== GTP cyclohydrolase 1 (folE) in Flavobacterium johnsoniae ==

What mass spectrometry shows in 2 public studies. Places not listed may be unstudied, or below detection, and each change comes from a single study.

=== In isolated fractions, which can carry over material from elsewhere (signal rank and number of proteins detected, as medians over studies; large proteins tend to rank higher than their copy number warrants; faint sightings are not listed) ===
cultured cells, outer membrane | rank 210 of 1800 (1 study)
cultured cells, soluble fraction | rank 420 of 2400 (1 study)
cultured cells, culture medium | rank 360 of 1200 (1 study)